Title: rpl42, Large ribosomal subunit protein eL42 in Schizosaccharomyces pombe

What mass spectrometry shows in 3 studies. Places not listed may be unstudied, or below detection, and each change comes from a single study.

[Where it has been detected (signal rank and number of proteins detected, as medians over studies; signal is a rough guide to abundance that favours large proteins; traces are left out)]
- cultured cells: rank 430 of 3000 (2 studies)

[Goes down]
- Schizosaccharomyces pombe whole-cell lysates | phosphate-free medium for 8 h vs before starvation | 2×
- Schizosaccharomyces pombe whole-cell lysates | phosphate-free medium for 12 h vs before starvation | 2.5×
- Schizosaccharomyces pombe whole-cell lysates | phosphate-free medium for 24 h vs before starvation | 3.1×